**Arabidopsis thaliana At2g28430 At2g28430/T1B3.5**

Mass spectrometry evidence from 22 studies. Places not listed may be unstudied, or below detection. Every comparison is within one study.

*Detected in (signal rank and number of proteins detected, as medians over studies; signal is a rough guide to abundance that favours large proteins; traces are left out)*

• shoot — no. 1800 of 6100 (2 studies, 1300 to 2300)
• root — no. 1900 of 7100 (4 studies, 1100 to 3100)
• leaf — no. 2000 of 3600 (2 studies, 1800 to 2100)
• whole plant — no. 2600 of 5600 (4 studies, 2200 to 4500)
• cell suspension culture — no. 2400 of 4800 (1 study)
• cultured cells — no. 2100 of 3500 (3 studies, 870 to 3000)
• seedling — no. 2600 of 4700 (4 studies, 1900 to 3000)
• seed — no. 3600 of 7800 (1 study)

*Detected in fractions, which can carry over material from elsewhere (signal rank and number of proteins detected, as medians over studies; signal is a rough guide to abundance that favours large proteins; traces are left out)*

• chloroplasts — no. 740 of 3700 (1 study)
• root, plasma membrane — no. 1100 of 4800 (1 study)

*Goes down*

• carbon starvation vs control with carbon, in atg5 knockout, in Arabidopsis thaliana plants: 1.5x (n=4)
• carbon starvation vs control with carbon, in atg7 knockout, in Arabidopsis thaliana plants: 1.5x (n=4)

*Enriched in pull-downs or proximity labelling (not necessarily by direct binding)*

• SWP73B-YFP pull-down vs YFP-only control, in anti-GFP pull-downs from three-week-old Arabidopsis thaliana plants: 2.3x (n=6)
• SWP73A-YFP pull-down vs YFP-only control, in anti-GFP pull-downs from three-week-old Arabidopsis thaliana plants: 2.2x (n=6)